NCU04115, Clathrin light chain, Neurospora crassa

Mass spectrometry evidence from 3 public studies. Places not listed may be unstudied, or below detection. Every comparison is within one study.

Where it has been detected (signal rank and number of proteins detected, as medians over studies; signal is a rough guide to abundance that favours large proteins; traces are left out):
• conidia [rank 1100 of 3600 (1 study)]
• cultured cells [rank 1200 of 3200 (2 studies, 1000 to 1300)]
• mycelium [rank 1300 of 3600 (1 study)]